Protein abundance in cultured primary human keratinocytes exposed to control conditioned medium (rows 1–209 of 3349)

Primary human epidermal keratinocytes were grown to 70–80% confluency and then incubated for 24 hours in medium mixed 1:4 with medium conditioned by HEK293 cells transfected with an empty vector. This is the control condition of a study on thrombospondin-4, a secreted extracellular matrix glycoprotein that is raised in psoriatic skin, abundant in atopic dermatitis skin and has been linked to wound healing. Whole-cell lysates were analysed by label-free mass spectrometry.

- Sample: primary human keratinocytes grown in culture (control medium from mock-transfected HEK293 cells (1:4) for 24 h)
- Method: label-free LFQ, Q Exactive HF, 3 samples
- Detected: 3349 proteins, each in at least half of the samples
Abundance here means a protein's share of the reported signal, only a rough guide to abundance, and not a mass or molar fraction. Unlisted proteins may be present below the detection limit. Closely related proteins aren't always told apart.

1. ACTG1, Actin, cytoplasmic 2 [P63261]: 2.6%
2. ANXA2, Annexin A2 [P07355]: 2.5%
3. S100A6, Protein S100-A6 [P06703]: 2%
4. S100A2, Protein S100-A2 [P29034]: 1.5%
5. GAPDH, Glyceraldehyde-3-phosphate dehydrogenase [P04406]: 1.3%
6. TMSB10, Thymosin beta-10 [P63313]: 1%
7. SFN, 14-3-3 protein sigma [P31947]: 1%
8. EEF1A1/EEF1A1P5, Elongation factor 1-alpha 1 [P68104]: 0.87%
9. TUBB4B, Tubulin beta-4B chain [P68371]: 0.81%
10. ENO1, Alpha-enolase [P06733]: 0.76%
11. S100A11, Protein S100-A11 [P31949]: 0.73%
12. TUBA1B, Tubulin alpha-1B chain [P68363]: 0.73%
13. H2BC13/H2BC14/H2BC15/…, Histone H2B type 1-L [Q99880]: 0.72%
14. PPIA, Peptidyl-prolyl cis-trans isomerase A [P62937]: 0.68%
15. S100A10, Protein S100-A10 [P60903]: 0.64%
16. GSTP1, Glutathione S-transferase P [P09211]: 0.64%
17. RPS27A, Ubiquitin-ribosomal protein eS31 fusion protein [P62979]: 0.63%
18. PFN1, Profilin-1 [P07737]: 0.63%
19. PKM, Pyruvate kinase PKM [P14618]: 0.61%
20. HSPA5, Endoplasmic reticulum chaperone BiP [P11021]: 0.61%
21. ANXA1, Annexin A1 [P04083]: 0.6%
22. NME2/NME2P1, Nucleoside diphosphate kinase B [P22392]: 0.56%
23. LGALS1, Galectin-1 [P09382]: 0.56%
24. ALDOA, Fructose-bisphosphate aldolase A [P04075]: 0.56%
25. LDHA, L-lactate dehydrogenase A chain [P00338]: 0.51%
26. TPM3, Tropomyosin alpha-3 chain [P06753]: 0.49%
27. YWHAZ, 14-3-3 protein zeta/delta [P63104]: 0.49%
28. TXN, Thioredoxin [P10599]: 0.48%
29. HSP90B1, Endoplasmin [P14625]: 0.46%
30. H3C1, Histone H3.1 [P68431]: 0.45%
31. H4C1, Histone H4 [P62805]: 0.42%
32. HSP90AA1, Heat shock protein HSP 90-alpha [P07900]: 0.42%
33. MIF, Macrophage migration inhibitory factor [P14174]: 0.42%
34. H2AC20/H2AC18, Histone H2A type 2-C [Q16777]: 0.42%
35. ACTN4, Alpha-actinin-4 [O43707]: 0.41%
36. FSCN1, Fascin [Q16658]: 0.38%
37. SERPINB5, Serpin B5 [P36952]: 0.37%
38. RPLP2, Large ribosomal subunit protein P2 [P05387]: 0.36%
39. CFL1, Cofilin-1 [P23528]: 0.35%
40. HSPA8, Heat shock cognate 71 kDa protein [P11142]: 0.33%
41. NPM1, Nucleophosmin [P06748]: 0.33%
42. PRDX1, Peroxiredoxin-1 [Q06830]: 0.33%
43. TUBB, Tubulin beta chain [P07437]: 0.32%
44. CALM3/CALM2/CALM1, Calmodulin-3 [P0DP25]: 0.32%
45. LMNA, Prelamin-A/C [P02545]: 0.31%
46. ACTN1, Alpha-actinin-1 [P12814]: 0.29%
47. TPI1, Triosephosphate isomerase [P60174]: 0.28%
48. HSP90AB1, Heat shock protein HSP 90-beta [P08238]: 0.26%
49. EIF5A/EIF5AL1/EIF5A2, Eukaryotic translation initiation factor 5A-1 [P63241]: 0.26%
50. DPP7, Dipeptidyl peptidase 2 [Q9UHL4]: 0.25%
51. CALR, Calreticulin [P27797]: 0.25%
52. PGK1, Phosphoglycerate kinase 1 [P00558]: 0.24%
53. ATP5F1B, ATP synthase F(1) complex subunit beta, mitochondrial [P06576]: 0.24%
54. HSPD1, 60 kDa heat shock protein, mitochondrial [P10809]: 0.24%
55. MYL6, Myosin light polypeptide 6 [P60660]: 0.24%
56. TAGLN2, Transgelin-2 [P37802]: 0.24%
57. VDAC1, Non-selective voltage-gated ion channel VDAC1 [P21796]: 0.24%
58. ALDH1A3, Retinaldehyde dehydrogenase 3 [P47895]: 0.23%
59. EEF2, Elongation factor 2 [P13639]: 0.23%
60. SLC25A6, ADP/ATP translocase 3 [P12236]: 0.23%
61. MSN, Moesin [P26038]: 0.23%
62. TMSB4X, Thymosin beta-4 [P62328]: 0.22%
63. MYH9, Myosin-9 [P35579]: 0.22%
64. SH3BGRL3, SH3 domain-binding glutamic acid-rich-like protein 3 [Q9H299]: 0.22%
65. RAN, GTP-binding nuclear protein Ran [P62826]: 0.22%
66. EIF4A1, Eukaryotic initiation factor 4A-I [P60842]: 0.22%
67. TPT1, Translationally-controlled tumor protein [P13693]: 0.21%
68. TPM4, Tropomyosin alpha-4 chain [P67936]: 0.21%
69. LDHB, L-lactate dehydrogenase B chain [P07195]: 0.21%
70. ANXA3, Annexin A3 [P12429]: 0.21%
71. S100A16, Protein S100-A16 [Q96FQ6]: 0.21%
72. TRIM4, E3 ubiquitin-protein ligase TRIM4 [Q9C037]: 0.2%
73. ATP5F1A, ATP synthase F(1) complex subunit alpha, mitochondrial [P25705]: 0.2%
74. CAPNS1, Calpain small subunit 1 [P04632]: 0.2%
75. CSTB, Cystatin-B [P04080]: 0.2%
76. PPIB, Peptidyl-prolyl cis-trans isomerase B [P23284]: 0.2%
77. PDIA3, Protein disulfide-isomerase A3 [P30101]: 0.2%
78. SLC3A2, Amino acid transporter heavy chain SLC3A2 [P08195]: 0.19%
79. MT2A/MT1X/MT1G/…, Metallothionein-2 [P02795]: 0.19%
80. VDAC2, Non-selective voltage-gated ion channel VDAC2 [P45880]: 0.19%
81. HSPE1, 10 kDa heat shock protein, mitochondrial [P61604]: 0.19%
82. YWHAE, 14-3-3 protein epsilon [P62258]: 0.18%
83. FDPS, Farnesyl pyrophosphate synthase [P14324]: 0.18%
84. YWHAB, 14-3-3 protein beta/alpha [P31946]: 0.18%
85. FKBP1A, Peptidyl-prolyl cis-trans isomerase FKBP1A [P62942]: 0.18%
86. P4HB, Protein disulfide-isomerase [P07237]: 0.18%
87. RHOC, Rho-related GTP-binding protein RhoC [P08134]: 0.18%
88. TKT, Transketolase [P29401]: 0.18%
89. LAMTOR3, Ragulator complex protein LAMTOR3 [Q9UHA4]: 0.18%
90. TUBB8, Tubulin beta-8 chain [Q3ZCM7]: 0.18%
91. CAP1, Adenylyl cyclase-associated protein 1 [Q01518]: 0.17%
92. PGAM1, Phosphoglycerate mutase 1 [P18669]: 0.17%
93. RACK1, Small ribosomal subunit protein RACK1 [P63244]: 0.17%
94. CLIC1, Chloride intracellular channel protein 1 [O00299]: 0.17%
95. ANXA5, Annexin A5 [P08758]: 0.16%
96. CSTA, Cystatin-A [P01040]: 0.16%
97. HSPA6/HSPA7, Heat shock 70 kDa protein 6 [P17066]: 0.16%
98. ARHGDIA, Rho GDP-dissociation inhibitor 1 [P52565]: 0.16%
99. S100A14, Protein S100-A14 [Q9HCY8]: 0.16%
100. GPI, Glucose-6-phosphate isomerase [P06744]: 0.15%
101. RPSA, Small ribosomal subunit protein uS2 [P08865]: 0.15%
102. PYGB, Glycogen phosphorylase, brain form [P11216]: 0.15%
103. GOT2, Aspartate aminotransferase, mitochondrial [P00505]: 0.15%
104. HMGB1/HMGB1P1, High mobility group protein B1 [P09429]: 0.15%
105. LGALS3, Galectin-3 [P17931]: 0.15%
106. RAB1A, Ras-related protein Rab-1A [P62820]: 0.14%
107. CSE1L, Exportin-2 [P55060]: 0.14%
108. FASN, Fatty acid synthase [P49327]: 0.14%
109. PARK7, Parkinson disease protein 7 [Q99497]: 0.14%
110. DBI, Acyl-CoA-binding protein [P07108]: 0.14%
111. RAB6A/RAB6B, Ras-related protein Rab-6A [P20340]: 0.13%
112. RPS12, Small ribosomal subunit protein eS12 [P25398]: 0.13%
113. PEBP1, Phosphatidylethanolamine-binding protein 1 [P30086]: 0.13%
114. MDH2, Malate dehydrogenase, mitochondrial [P40926]: 0.13%
115. AHCY, Adenosylhomocysteinase [P23526]: 0.13%
116. FLNB, Filamin-B [O75369]: 0.12%
117. EEF1D, Elongation factor 1-delta [P29692]: 0.12%
118. RPL12, Large ribosomal subunit protein uL11 [P30050]: 0.12%
119. CTSB, Cathepsin B [P07858]: 0.12%
120. PRKAR2A, cAMP-dependent protein kinase type II-alpha regulatory subunit [P13861]: 0.12%
121. SET, Protein SET [Q01105]: 0.12%
122. BCAP31, B-cell receptor-associated protein 31 [P51572]: 0.12%
123. TUBB6, Tubulin beta-6 chain [Q9BUF5]: 0.12%
124. WDR1, WD repeat-containing protein 1 [O75083]: 0.12%
125. YWHAQ, 14-3-3 protein theta [P27348]: 0.12%
126. DSTN, Destrin [P60981]: 0.11%
127. RTN4, Reticulon-4 [Q9NQC3]: 0.11%
128. KRT14, Keratin, type I cytoskeletal 14 [P02533]: 0.11%
129. RPS5, Small ribosomal subunit protein uS7 [P46782]: 0.11%
130. RAB11B/RAB11A, Ras-related protein Rab-11B [Q15907]: 0.11%
131. HNRNPK, Heterogeneous nuclear ribonucleoprotein K [P61978]: 0.11%
132. MYL12A/MYL12B/MYL9, Myosin regulatory light chain 12A [P19105]: 0.11%
133. RAB7A, Ras-related protein Rab-7a [P51149]: 0.11%
134. ACOT7, Cytosolic acyl coenzyme A thioester hydrolase [O00154]: 0.11%
135. PLP2, Proteolipid protein 2 [Q04941]: 0.11%
136. SLC25A3, Solute carrier family 25 member 3 [Q00325]: 0.11%
137. VCP, Transitional endoplasmic reticulum ATPase [P55072]: 0.11%
138. GNB1, Guanine nucleotide-binding protein G(I)/G(S)/G(T) subunit beta-1 [P62873]: 0.11%
139. PHB2, Prohibitin-2 [Q99623]: 0.11%
140. CLTC, Clathrin heavy chain 1 [Q00610]: 0.11%
141. HSPB1, Heat shock protein beta-1 [P04792]: 0.11%
142. TOMM34, Mitochondrial import receptor subunit TOM34 [Q15785]: 0.11%
143. RPL5, Large ribosomal subunit protein uL18 [P46777]: 0.11%
144. PCBP2, Poly(rC)-binding protein 2 [Q15366]: 0.1%
145. HINT1, Adenosine 5'-monophosphoramidase HINT1 [P49773]: 0.1%
146. YWHAG, 14-3-3 protein gamma [P61981]: 0.1%
147. UBA1, Ubiquitin-like modifier-activating enzyme 1 [P22314]: 0.1%
148. SERPINB2, Plasminogen activator inhibitor 2 [P05120]: 0.1%
149. VIM, Vimentin [P08670]: 0.099%
150. GLO1, Lactoylglutathione lyase [Q04760]: 0.098%
151. CAV1, Caveolin-1 [Q03135]: 0.098%
152. RPS10/RPS10P5, Small ribosomal subunit protein eS10 [P46783]: 0.097%
153. EEF1G, Elongation factor 1-gamma [P26641]: 0.097%
154. SLC25A5, ADP/ATP translocase 2 [P05141]: 0.096%
155. PSMA5, Proteasome subunit alpha type-5 [P28066]: 0.096%
156. PSMA1, Proteasome subunit alpha type-1 [P25786]: 0.096%
157. PDIA6, Protein disulfide-isomerase A6 [Q15084]: 0.096%
158. RPL23, Large ribosomal subunit protein uL14 [P62829]: 0.095%
159. RPLP0, Large ribosomal subunit protein uL10 [P05388]: 0.094%
160. EEF1B2, Elongation factor 1-beta [P24534]: 0.093%
161. CANX, Calnexin [P27824]: 0.093%
162. HSPA1B/HSPA1A, Heat shock 70 kDa protein 1B [P0DMV9]: 0.092%
163. GANAB, Neutral alpha-glucosidase AB [Q14697]: 0.092%
164. RPS3, Small ribosomal subunit protein uS3 [P23396]: 0.092%
165. CCT2, T-complex protein 1 subunit beta [P78371]: 0.092%
166. NEDD8, Ubiquitin-like protein NEDD8 [Q15843]: 0.091%
167. TPM2, Tropomyosin beta chain [Q5KR48]: 0.09%
168. CCT8, T-complex protein 1 subunit theta [P50990]: 0.09%
169. CYB5R3, NADH-cytochrome b5 reductase 3 [P00387]: 0.09%
170. SF3A3, Splicing factor 3A subunit 3 [Q12874]: 0.09%
171. DYNLL1, Dynein light chain 1, cytoplasmic [P63167]: 0.089%
172. CAPZA1, F-actin-capping protein subunit alpha-1 [P52907]: 0.089%
173. SOD1, Superoxide dismutase [Cu-Zn] [P00441]: 0.089%
174. ALDOC, Fructose-bisphosphate aldolase C [P09972]: 0.089%
175. EZR, Ezrin [P15311]: 0.088%
176. TBL3, Transducin beta-like protein 3 [Q12788]: 0.088%
177. ANTXR2, Anthrax toxin receptor 2 [P58335]: 0.088%
178. PTMA, Prothymosin alpha [P06454]: 0.088%
179. SHMT2, Serine hydroxymethyltransferase, mitochondrial [P34897]: 0.087%
180. PA2G4, Proliferation-associated protein 2G4 [Q9UQ80]: 0.087%
181. STRN3, Striatin-3 [Q13033]: 0.087%
182. ITGB1, Integrin beta-1 [P05556]: 0.086%
183. RPS21, Small ribosomal subunit protein eS21 [P63220]: 0.086%
184. FABP5, Fatty acid-binding protein 5 [Q01469]: 0.086%
185. PPA2, Inorganic pyrophosphatase 2, mitochondrial [Q9H2U2]: 0.086%
186. RPLP1, Large ribosomal subunit protein P1 [P05386]: 0.085%
187. HSPA9, Stress-70 protein, mitochondrial [P38646]: 0.085%
188. MANF, Mesencephalic astrocyte-derived neurotrophic factor [P55145]: 0.084%
189. TMED10, Transmembrane emp24 domain-containing protein 10 [P49755]: 0.084%
190. UPP1, Uridine phosphorylase 1 [Q16831]: 0.084%
191. PDIA4, Protein disulfide-isomerase A4 [P13667]: 0.084%
192. HNRNPA1/HNRNPA1L2/HNRNPA1L3, Heterogeneous nuclear ribonucleoprotein A1 [P09651]: 0.084%
193. CD59, CD59 glycoprotein [P13987]: 0.084%
194. ACTR2, Actin-related protein 2 [P61160]: 0.083%
195. LIMA1, LIM domain and actin-binding protein 1 [Q9UHB6]: 0.083%
196. MARS1, Methionine--tRNA ligase, cytoplasmic [P56192]: 0.083%
197. PCBP1, Poly(rC)-binding protein 1 [Q15365]: 0.082%
198. EIF4H, Eukaryotic translation initiation factor 4H [Q15056]: 0.082%
199. LASP1, LIM and SH3 domain protein 1 [Q14847]: 0.082%
200. CCT4, T-complex protein 1 subunit delta [P50991]: 0.082%
201. CCT6A, T-complex protein 1 subunit zeta [P40227]: 0.082%
202. CD9, CD9 antigen [P21926]: 0.082%
203. RPS17, Small ribosomal subunit protein eS17 [P08708]: 0.08%
204. PRDX5, Peroxiredoxin-5, mitochondrial [P30044]: 0.08%
205. CDC42, Cell division control protein 42 homolog [P60953]: 0.08%
206. REEP5, Receptor expression-enhancing protein 5 [Q00765]: 0.08%
207. PTGES3, Prostaglandin E synthase 3 [Q15185]: 0.08%
208. FTH1, Ferritin heavy chain [P02794]: 0.079%
209. ACTR3, Actin-related protein 3 [P61158]: 0.079%

Cytoplasmic actin, annexin A2 and several S100 calcium-binding proteins (S100-A6, A2, A11 and A10) rank high, together with 14-3-3 sigma (SFN). Annexin A1 and serpin B5 are also abundant; 14-3-3 sigma and serpin B5 are both characteristic of stratified epithelia such as the epidermis.